# PF3D7_0619200, Uncharacterized protein, Plasmodium falciparum [C6KT32]

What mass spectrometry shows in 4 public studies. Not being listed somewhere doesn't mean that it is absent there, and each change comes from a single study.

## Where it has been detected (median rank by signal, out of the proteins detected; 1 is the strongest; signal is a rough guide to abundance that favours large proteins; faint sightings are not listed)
- gametocytes | no. 2100 of 4300 (1 study)
- asexual blood stage (Plasmodium falciparum with Homo sapiens) | no. 2700 of 5900 (1 study)
- cultured cells | no. 2400 of 3800 (2 studies, 1900 to 2800)

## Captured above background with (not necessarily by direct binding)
- rapalog-induced miniTurbo recruitment to PfVAP vs no rapalog — streptavidin pull-downs from Plasmodium falciparum 3D7 blood-stage parasites expressing 2xFKBP-PfVAP and FRB-miniTurbo — 3.9-fold (n=3)